Membrane lipid species measured in the Nike canine cancer cell line

This page covers the Nike canine cancer cell line, grown in serum-containing RPMI and profiled by untargeted LC-MS lipidomics with negative ionisation. The work aimed to catalogue lipid composition across canine tumour lines in order to explain differences in sensitivity to ferroptosis. In ferroptosis, iron-catalysed peroxidation of polyunsaturated acyl chains, especially arachidonoyl and adrenoyl chains in phosphatidylethanolamine, damages membranes.

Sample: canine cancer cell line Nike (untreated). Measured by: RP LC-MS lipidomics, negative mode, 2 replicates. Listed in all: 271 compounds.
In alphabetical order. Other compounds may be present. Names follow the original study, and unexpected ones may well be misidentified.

* Arachidonic acid
* CL 16:1_16:1_18:1_22:4 (tentative) | seen in 1 of 2
* CL 16:1_18:1_18:1_18:1
* CL 16:1_18:1_18:1_18:2
* CL 16:1_18:1_18:2_18:2
* CL 16:1_18:1_18:2_20:4
* CL 18:1_18:1_18:1_18:1
* CL 18:1_18:1_18:1_18:2
* CL 18:1_18:1_18:1_20:4 (tentative) | seen in 1 of 2
* CL 18:1_18:1_18:2_18:2
* CL 18:1_18:1_18:2_20:4 (tentative)
* CL 18:1_18:2_18:2_18:2
* CL 18:1_18:2_18:2_20:4
* DHA
* EPA
* FA 18:1
* FA 18:2
* FA 22:4
* LPC 16:0
* LPC 16:1
* LPC 18:1
* LPE 16:0
* LPE 18:0
* LPE 18:1
* LPE 20:4
* LPE 22:4
* LPE 22:5
* LPE O-18:1
* LPE P-16:0
* LPE P-20:0
* LPG 16:0 | seen in 1 of 2
* LPG 18:1
* LPG 22:6
* LPI 18:0
* LPI 18:1
* LPI 20:4
* Palmitic acid
* PC 14:0_14:0
* PC 14:0_16:0
* PC 14:0_16:1
* PC 14:1_16:1
* PC 14:1_20:4
* PC 15:0_16:0
* PC 15:0_16:1
* PC 15:1_16:1
* PC 15:1_18:2
* PC 16:0_16:0
* PC 16:0_16:1
* PC 16:0_17:1
* PC 16:0_18:0
* PC 16:0_18:1
* PC 16:0_18:3
* PC 16:0_20:0
* PC 16:0_20:3
* PC 16:0_20:4
* PC 16:0_20:5
* PC 16:0_22:1
* PC 16:0_22:6
* PC 16:0_24:1
* PC 16:1_16:1
* PC 16:1_17:1
* PC 16:1_18:1
* PC 16:1_18:2
* PC 16:1_18:3
* PC 16:1_20:4
* PC 16:1_20:5
* PC 16:1_22:6
* PC 17:1_18:1
* PC 17:1_20:2
* PC 17:1_20:4
* PC 18:0_18:1
* PC 18:0_18:3
* PC 18:0_18:4
* PC 18:0_20:4
* PC 18:0_20:5
* PC 18:0_22:4
* PC 18:0_22:5
* PC 18:0_22:6
* PC 18:0_24:4
* PC 18:1_18:1
* PC 18:1_18:2
* PC 18:1_19:0
* PC 18:1_19:1
* PC 18:1_20:1
* PC 18:1_20:2
* PC 18:1_20:4
* PC 18:1_20:5
* PC 18:1_22:1
* PC 18:1_22:2
* PC 18:1_22:4
* PC 18:1_22:5
* PC 18:1_22:6
* PC 18:1_24:1 | seen in 1 of 2
* PC 18:1_24:2
* PC 19:0_20:2
* PC 20:1_20:3
* PC 20:3_20:4
* PC 20:4_20:4
* PC 20:4_22:5
* PC 20:4_22:6
* PC O-16:0/14:0
* PC O-16:0/16:0
* PC O-16:0/16:1
* PC O-16:0/20:4
* PC O-16:0/22:1
* PC O-16:1/18:1
* PC O-18:0/16:0
* PC O-18:0/18:1
* PC O-18:0/20:4
* PC O-18:0/22:4
* PC O-18:1/16:0
* PC O-18:1/16:1
* PC O-18:1/20:4
* PC P-16:0/16:0
* PC P-16:0/20:4
* PC P-16:1/20:4
* PC P-16:1/22:4
* PC P-18:1/20:4
* PE 14:0_16:0
* PE 14:0_16:1
* PE 14:0_20:4
* PE 16:0/16:0
* PE 16:0_16:1
* PE 16:0_17:1
* PE 16:0_18:0
* PE 16:0_18:1
* PE 16:0_18:3
* PE 16:0_20:3
* PE 16:0_20:4
* PE 16:0_20:5
* PE 16:0_22:6
* PE 16:1_16:1
* PE 16:1_17:1
* PE 16:1_18:1
* PE 16:1_18:2
* PE 16:1_20:3
* PE 16:1_20:4
* PE 16:1_22:5
* PE 16:1_22:6
* PE 17:0_18:0
* PE 17:0_20:4
* PE 17:1_18:1
* PE 18:0_18:1
* PE 18:0_18:2
* PE 18:0_20:1
* PE 18:0_20:4
* PE 18:0_20:5
* PE 18:0_22:4
* PE 18:0_22:5
* PE 18:0_22:6
* PE 18:0_24:4
* PE 18:0_24:5 (tentative)
* PE 18:0_24:6 (tentative)
* PE 18:1/18:1
* PE 18:1_18:2
* PE 18:1_19:0
* PE 18:1_20:1
* PE 18:1_20:4
* PE 18:1_20:5
* PE 18:1_22:0
* PE 18:1_22:1
* PE 18:1_22:6
* PE 18:2_24:1
* PE 19:0_20:2
* PE 20:0_20:4
* PE O-16:0/18:1
* PE O-16:1/16:0
* PE O-16:1/16:1
* PE O-16:1/18:1
* PE O-18:0/20:3 | seen in 1 of 2
* PE O-18:0/22:2
* PE O-18:1/20:1
* PE O-18:1/20:2
* PE O-18:1/22:2
* PE O-18:1/22:4
* PE O-20:1/16:0
* PE O-20:1/22:4
* PE O-22:1/20:4
* PE P-16:0/17:1
* PE P-16:0/20:4
* PE P-16:0/20:5
* PE P-16:0/22:4
* PE P-18:0/19:1
* PE P-18:0/20:4
* PE P-18:0/20:5
* PE P-18:0/22:5
* PE P-18:1/16:1
* PE P-18:1/18:1
* PE P-18:1/18:2
* PE P-18:1/20:4
* PE P-18:1/20:5
* PE P-18:1/22:2
* PE P-18:1/22:4
* PE P-18:1/22:5
* PE P-18:1/22:6
* PE P-20:0/20:4
* PE P-20:0/22:6
* PE P-20:1/22:2
* PE P-20:1/22:5
* PE P-22:1/20:4 | seen in 1 of 2
* PG 14:0_18:1
* PG 15:0_18:1
* PG 16:0/16:0
* PG 16:0_20:4
* PG 16:0_22:6
* PG 16:1_22:6
* PG 17:0_18:1
* PG 18:1/18:1
* PG 18:1_18:2
* PG 18:1_22:5 | seen in 1 of 2
* PG 18:2_22:6
* PG 20:3_22:6
* PG 20:4_22:6
* PG 22:6_22:6
* PI 14:1_18:0
* PI 16:0_18:1
* PI 16:0_20:4
* PI 16:0_22:6
* PI 16:0_24:4
* PI 16:1_16:1
* PI 16:1_18:1
* PI 16:1_20:4
* PI 17:0_20:4
* PI 17:1_20:4
* PI 18:0_18:1
* PI 18:0_18:2
* PI 18:0_20:4
* PI 18:0_22:4
* PI 18:0_22:6
* PI 18:1_18:1
* PI 18:1_20:2
* PI 18:1_20:3
* PI 18:1_20:4
* PI 18:1_20:5
* PI 18:1_22:5
* PI 18:1_22:6
* PI O-18:1_20:4
* PS 14:0_16:0
* PS 16:0_16:0
* PS 16:0_16:1
* PS 16:0_18:0
* PS 16:0_20:3
* PS 16:0_20:4
* PS 16:1_17:0 | seen in 1 of 2
* PS 16:1_18:1
* PS 16:1_19:1
* PS 18:0_18:1
* PS 18:0_20:1
* PS 18:0_20:2
* PS 18:0_20:3
* PS 18:0_22:4
* PS 18:1_18:1
* PS 18:1_18:2
* PS 18:1_18:4
* PS 18:1_19:1
* PS 18:1_20:4
* PS 18:2_20:3
* PS 19:1_20:4 (tentative)
* PS 20:1_20:2
* PS 20:3_20:3
* PS 20:3_20:4
* PS 20:3_22:5
* PS 20:3_22:6
* PS O-16:1_20:4
* PS O-18:1_16:1
* PS O-18:1_18:1
* PS O-18:1_20:4
* PS P-18:1_16:1
* PS P-18:1_18:1
* PS P-18:1_20:4
* Stearic acid

Detected species include ether-linked and plasmalogen PE with polyunsaturated chains (for example PE P-18:0/20:4 and PE O-20:1/22:4), which are implicated in ferroptotic peroxidation. The phosphatidylglycerol species include several carrying 22:6, such as PG 22:6_22:6.